# LPE 24:4

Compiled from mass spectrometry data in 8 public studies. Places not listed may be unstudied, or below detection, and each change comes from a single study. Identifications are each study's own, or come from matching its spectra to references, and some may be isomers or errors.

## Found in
- sciatic nerve (Mus musculus) — 3 studies
- blood plasma (Mus musculus) — 2 studies
- basal ganglia (Mus musculus) — 2 studies
- cerebellum (Mus musculus) — 2 studies
- cerebral cortex (Mus musculus) — 2 studies
- hippocampus (Mus musculus) — 2 studies
- hypothalamus (Mus musculus) — 2 studies
- medulla (Mus musculus) — 2 studies
- midbrain (Mus musculus) — 2 studies
- olfactory bulb (Mus musculus) — 2 studies
- pons (Mus musculus) — 2 studies
- thalamus (Mus musculus) — 2 studies
- HEK293T cells (Homo sapiens) — 1 study
- kidney (Mus musculus) — 1 study
- retina (Mus musculus) — 1 study
- dorsal root ganglion (Mus musculus) — 1 study
- liver (Mus musculus) — 1 study
- brain (Mus musculus) — 1 study
- distal colon (Rattus norvegicus) — 1 study

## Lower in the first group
- fish oil vs no fish oil, with tumor — distal colon of rats — 4.6× (n=3)
- db/db diabetic vs db/m control — sciatic nerve of mice — 1.8× (n=10)